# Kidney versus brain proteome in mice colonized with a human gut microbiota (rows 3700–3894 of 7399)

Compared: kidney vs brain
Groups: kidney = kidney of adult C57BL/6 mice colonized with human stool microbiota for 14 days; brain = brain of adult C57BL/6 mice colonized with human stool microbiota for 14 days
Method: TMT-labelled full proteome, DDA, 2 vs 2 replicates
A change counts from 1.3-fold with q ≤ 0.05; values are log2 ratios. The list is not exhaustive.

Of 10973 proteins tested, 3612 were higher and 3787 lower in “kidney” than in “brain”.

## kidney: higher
Gene	Name	Log2 fold change	Consistent replicates
Asph	Aspartyl/asparaginyl beta-hydroxylase	+0.9	2/2
Mrpl45	Large ribosomal subunit protein mL45	+0.9	2/2
Klkb1	Plasma kallikrein	+0.9	2/2
Plekhf1	Pleckstrin homology domain-containing family F member 1	+0.9	2/2
Ceacam2	Cell adhesion molecule CEACAM2	+0.9	2/2
Chuk	Inhibitor of nuclear factor kappa-B kinase subunit alpha	+0.9	2/2
Slc5a6	Sodium-dependent multivitamin transporter	+0.9	2/2
Cdk2	Cyclin-dependent kinase 2	+0.9	2/2
Cast	Calpastatin	+0.9	2/2
Sec23b	Protein transport protein Sec23B	+0.9	2/2
Pla2g4a	Cytosolic phospholipase A2	+0.9	2/2
Fastkd2	FAST kinase domain-containing protein 2, mitochondrial	+0.9	2/2
Cilk1	Serine/threonine-protein kinase ICK	+0.9	2/2
Fitm2	Acyl-coenzyme A diphosphatase FITM2	+0.9	2/2
Coq7	NADPH-dependent 3-demethoxyubiquinone 3-hydroxylase, mitochondrial	+0.9	2/2
Tjp3	Tight junction protein ZO-3	+0.9	2/2
Q3U6N9	UPF0488 protein C8orf33 homolog	+0.9	2/2
Swsap1	ATPase SWSAP1	+0.9	2/2
Ahcy	Adenosylhomocysteinase	+0.9	2/2
Ebp	3-beta-hydroxysteroid-Delta(8),Delta(7)-isomerase	+0.9	2/2
Emc9	ER membrane protein complex subunit 9	+0.9	2/2
Mrpl54	Large ribosomal subunit protein mL54	+0.9	2/2
Jade3	Protein Jade-3	+0.9	2/2
Pear1	Platelet endothelial aggregation receptor 1	+0.9	2/2
Tmem186	Transmembrane protein 186	+0.9	2/2
Cox20	Cytochrome c oxidase assembly protein COX20, mitochondrial	+0.9	2/2
Nubp1	Cytosolic Fe-S cluster assembly factor NUBP1	+0.9	2/2
Ecscr	Endothelial cell-specific chemotaxis regulator	+0.9	2/2
Mvp	Major vault protein	+0.9	2/2
Arhgdib	Rho GDP-dissociation inhibitor 2	+0.9	2/2
mt-Nd2	NADH-ubiquinone oxidoreductase chain 2	+0.9	2/2
Spcs3	Signal peptidase complex subunit 3	+0.9	2/2
Sfn	14-3-3 protein sigma	+0.9	2/2
Ppib	Peptidyl-prolyl cis-trans isomerase B	+0.9	2/2
Slc26a11	Sodium-independent sulfate anion transporter	+0.9	2/2
Tap1	Antigen peptide transporter 1	+0.9	2/2
Slc26a6	Solute carrier family 26 member 6	+0.9	2/2
Pigq	Phosphatidylinositol N-acetylglucosaminyltransferase subunit Q	+0.9	2/2
Baiap2l2	BAR/IMD domain-containing adapter protein 2-like 2	+0.9	2/2
Rpl22	Large ribosomal subunit protein eL22	+0.9	2/2
Hemk1	MTRF1L release factor glutamine methyltransferase	+0.9	2/2
Serpina7	Thyroxine-binding globulin	+0.9	2/2
Pmpca	Mitochondrial-processing peptidase subunit alpha	+0.9	2/2
Crip1	Cysteine-rich protein 1	+0.9	2/2
Ildr1	Immunoglobulin-like domain-containing receptor 1	+0.9	2/2
Sdc4	Syndecan-4	+0.9	2/2
Pex3	Peroxisomal biogenesis factor 3	+0.9	2/2
Fastkd5	FAST kinase domain-containing protein 5, mitochondrial	+0.9	2/2
Dnajc3	DnaJ homolog subfamily C member 3	+0.9	2/2
Ddx39a	ATP-dependent RNA helicase DDX39A	+0.9	2/2
Efhc1	EF-hand domain-containing protein 1	+0.9	2/2
Prdm16	Histone-lysine N-methyltransferase PRDM16	+0.9	2/2
Tmco1	Calcium load-activated calcium channel	+0.9	2/2
Arnt	Aryl hydrocarbon receptor nuclear translocator	+0.9	2/2
Mipep	Mitochondrial intermediate peptidase	+0.9	2/2
Ybx3	Y-box-binding protein 3	+0.9	2/2
Nhej1	Non-homologous end-joining factor 1	+0.9	2/2
Mrps27	Small ribosomal subunit protein mS27	+0.9	2/2
Rpl34	Large ribosomal subunit protein eL34	+0.9	2/2
Mrpl27	Large ribosomal subunit protein bL27m	+0.9	2/2
Mrpl39	Large ribosomal subunit protein mL39	+0.9	2/2
Trim25	E3 ubiquitin/ISG15 ligase TRIM25	+0.9	2/2
Gchfr	GTP cyclohydrolase 1 feedback regulatory protein	+0.9	2/2
Palm3	Paralemmin-3	+0.9	2/2
Efhd1	EF-hand domain-containing protein D1	+0.9	2/2
Ttc36	Tetratricopeptide repeat protein 36	+0.9	2/2
Gsn	Gelsolin	+0.9	2/2
Sorbs3	Vinexin	+0.9	2/2
Mrpl11	Large ribosomal subunit protein uL11m	+0.9	2/2
Tufm	Elongation factor Tu, mitochondrial	+0.9	2/2
Chchd2l	Coiled-coil-helix-coiled-coil-helix domain-containing 2-like	+0.9	2/2
Ssr1	Translocon-associated protein subunit alpha	+0.9	2/2
Clp1	Polyribonucleotide 5'-hydroxyl-kinase Clp1	+0.9	2/2
Rps2	Small ribosomal subunit protein uS5	+0.9	2/2
Akr1e2	1,5-anhydro-D-fructose reductase	+0.9	2/2
Lamc3	Laminin subunit gamma-3	+0.9	2/2
Fez2	Fasciculation and elongation protein zeta-2	+0.9	2/2
Esrra	Steroid hormone receptor ERR1	+0.9	2/2
Sod2	Superoxide dismutase [Mn], mitochondrial	+0.9	2/2
Arfrp1	ADP-ribosylation factor-related protein 1	+0.9	2/2
Sec31b	Protein transport protein Sec31B	+0.9	2/2
Notch2	Neurogenic locus notch homolog protein 2	+0.9	2/2
Rhobtb1	Rho-related BTB domain-containing protein 1	+0.9	2/2
Ptprc	Receptor-type tyrosine-protein phosphatase C	+0.9	2/2
Aldh3a1	Aldehyde dehydrogenase, dimeric NADP-preferring	+0.9	2/2
Itga3	Integrin alpha-3	+0.9	2/2
Mrpl19	Large ribosomal subunit protein bL19m	+0.9	2/2
Npr1	Atrial natriuretic peptide receptor 1	+0.9	2/2
Hagh	Hydroxyacylglutathione hydrolase, mitochondrial	+0.9	2/2
Alg5	Dolichyl-phosphate beta-glucosyltransferase	+0.9	2/2
Kctd9	BTB/POZ domain-containing protein KCTD9	+0.9	2/2
Hscb	Iron-sulfur cluster co-chaperone protein HscB	+0.9	2/2
Cldn3	Claudin-3	+0.9	2/2
Tbc1d2	TBC1 domain family member 2A	+0.9	2/2
Saysd1	SAYSvFN domain-containing protein 1	+0.9	2/2
Mroh1	Maestro heat-like repeat-containing protein family member 1	+0.9	2/2
Mrpl1	Large ribosomal subunit protein uL1m	+0.9	2/2
Clec14a	C-type lectin domain family 14 member A	+0.9	2/2

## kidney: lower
Gene name	Description	Log2 fold change	Consistent replicates
C1d	Nuclear nucleic acid-binding protein C1D	-1.2	2/2
Ankrd50	Ankyrin repeat domain 50	-1.2	2/2
Fbxl2	F-box/LRR-repeat protein 2	-1.2	2/2
Mark3	MAP/microtubule affinity-regulating kinase 3	-1.2	2/2
Impdh1	Inosine-5'-monophosphate dehydrogenase 1	-1.2	2/2
Ppm1f	Protein phosphatase 1F	-1.2	2/2
Taok1	Serine/threonine-protein kinase TAO1	-1.2	2/2
Xkr6	XK-related protein 6	-1.2	2/2
Pde1a	Dual specificity calcium/calmodulin-dependent 3',5'-cyclic nucleotide phosphodiesterase 1A	-1.2	2/2
Caly	Neuron-specific vesicular protein calcyon	-1.2	2/2
Kirrel3	Kin of IRRE-like protein 3	-1.2	2/2
Rab5a	Ras-related protein Rab-5A	-1.2	2/2
Tacc1	Transforming acidic coiled-coil-containing protein 1	-1.2	2/2
Spata2	Spermatogenesis-associated protein 2	-1.2	2/2
Lurap1	Leucine rich adaptor protein 1	-1.2	2/2
Rasgef1a	RasGEF domain family, member 1A	-1.2	2/2
Gpcpd1	Glycerophosphocholine phosphodiesterase GPCPD1	-1.2	2/2
Atp9a	Probable phospholipid-transporting ATPase IIA	-1.2	2/2
Slc6a2	Sodium-dependent noradrenaline transporter	-1.2	2/2
Gfra1	GDNF family receptor alpha-1	-1.2	2/2
Agap1	Arf-GAP with GTPase, ANK repeat and PH domain-containing protein 1	-1.2	2/2
Stmn4	Stathmin-4	-1.2	2/2
Rilpl1	RILP-like protein 1	-1.2	2/2
Rnf14	E3 ubiquitin-protein ligase RNF14	-1.2	2/2
Lrfn5	Leucine-rich repeat and fibronectin type-III domain-containing protein 5	-1.2	2/2
Chd5	Chromodomain-helicase-DNA-binding protein 5	-1.2	2/2
Dock4	Dedicator of cytokinesis protein 4	-1.2	2/2
Ildr2	Immunoglobulin-like domain-containing receptor 2	-1.2	2/2
Pdpn	Podoplanin	-1.2	2/2
Pten	Phosphatidylinositol 3,4,5-trisphosphate 3-phosphatase and dual-specificity protein phosphatase PTEN	-1.2	2/2
Mrtfb	Myocardin-related transcription factor B	-1.2	2/2
Mal2	Protein MAL2	-1.2	2/2
Smpdl3b	Acid sphingomyelinase-like phosphodiesterase 3b	-1.2	2/2
Mcu	Calcium uniporter protein, mitochondrial	-1.2	2/2
Npdc1	Neural proliferation differentiation and control protein 1	-1.2	2/2
Ptprt	Receptor-type tyrosine-protein phosphatase T	-1.2	2/2
Pcdhgb6	Protocadherin gamma B6	-1.2	2/2
Ap1s2	AP-1 complex subunit sigma-2	-1.2	2/2
Mdk	Midkine	-1.2	2/2
Prpsap2	Phosphoribosyl pyrophosphate synthase-associated protein 2	-1.2	2/2
Cyp2b19	Cytochrome P450 2B19	-1.2	2/2
Gan	Gigaxonin	-1.2	2/2
Tab3	TGF-beta-activated kinase 1 and MAP3K7-binding protein 3	-1.2	2/2
Egr1	Early growth response protein 1	-1.2	2/2
Wbp2	WW domain-binding protein 2	-1.2	2/2
Zdbf2	DBF4-type zinc finger-containing protein 2 homolog	-1.2	2/2
Rac1	Ras-related C3 botulinum toxin substrate 1	-1.2	2/2
Usp29	Ubiquitin carboxyl-terminal hydrolase 29	-1.2	2/2
Lhfpl3	LHFPL tetraspan subfamily member 3 protein	-1.2	2/2
Limk1	LIM domain kinase 1	-1.2	2/2
Ttc39b	Tetratricopeptide repeat protein 39B	-1.2	2/2
Micu3	Calcium uptake protein 3, mitochondrial	-1.2	2/2
Arhgef10	Rho guanine nucleotide exchange factor 10	-1.2	2/2
Cd82	CD82 antigen	-1.2	2/2
Arap2	Arf-GAP with Rho-GAP domain, ANK repeat and PH domain-containing protein 2	-1.2	2/2
Megf9	Multiple epidermal growth factor-like domains protein 9	-1.2	2/2
Myo16	Unconventional myosin-XVI	-1.2	2/2
Tmcc1	Transmembrane and coiled-coil domains protein 1	-1.2	2/2
Cpeb3	Cytoplasmic polyadenylation element-binding protein 3	-1.2	2/2
Fam168a	Protein FAM168A	-1.2	2/2
Cltc	Clathrin heavy chain 1	-1.2	2/2
Ap3d1	AP-3 complex subunit delta-1	-1.2	2/2
Skp1	S-phase kinase-associated protein 1	-1.2	2/2
Vav3	Guanine nucleotide exchange factor VAV3	-1.2	2/2
Usp46	Ubiquitin carboxyl-terminal hydrolase 46	-1.2	2/2
Slc7a2	Cationic amino acid transporter 2	-1.2	2/2
Fam120b	Constitutive coactivator of peroxisome proliferator-activated receptor gamma	-1.2	2/2
Mettl22	Methyltransferase-like protein 22	-1.2	2/2
Msl1	Male-specific lethal 1 homolog	-1.2	2/2
Cd44	CD44 antigen	-1.2	2/2
Fam107a	Actin-associated protein FAM107A	-1.2	2/2
Nlk	Serine/threonine-protein kinase NLK	-1.2	2/2
Fam13c	Protein FAM13C	-1.2	2/2
Nap1l3	Nucleosome assembly protein 1-like 3	-1.2	2/2
Abi1	Abl interactor 1	-1.2	2/2
S1pr1	Sphingosine 1-phosphate receptor 1	-1.2	2/2
Ing4	Inhibitor of growth protein 4	-1.2	2/2
B3gat1	Galactosylgalactosylxylosylprotein 3-beta-glucuronosyltransferase 1	-1.2	2/2
Sobp	Sine oculis-binding protein homolog	-1.2	2/2
Speg	Striated muscle-specific serine/threonine-protein kinase	-1.2	2/2
Q3UE31	Uncharacterized protein KIAA0930 homolog	-1.2	2/2
Fam219b	Protein FAM219B	-1.2	2/2
Rab9b	Ras-related protein Rab-9B	-1.2	2/2
Dock11	Dedicator of cytokinesis protein 11	-1.2	2/2
Reln	Reelin	-1.2	2/2
Rhof	Rho-related GTP-binding protein RhoF	-1.2	2/2
Rassf2	Ras association domain-containing protein 2	-1.2	2/2
Fnbp1	Formin-binding protein 1	-1.2	2/2
Wnk1	Serine/threonine-protein kinase WNK1	-1.2	2/2
Mcub	Calcium uniporter regulatory subunit MCUb, mitochondrial	-1.2	2/2
Zmat4	Zinc finger matrin-type protein 4	-1.2	2/2
Ydjc	Carbohydrate deacetylase	-1.2	2/2
Sema6a	Semaphorin-6A	-1.2	2/2
B4galnt1	Beta-1,4 N-acetylgalactosaminyltransferase 1	-1.2	2/2
Zfr2	Zinc finger RNA-binding protein 2	-1.2	2/2
Aldh3b1	Aldehyde dehydrogenase family 3 member B1	-1.2	2/2
Cst3	Cystatin-C	-1.2	2/2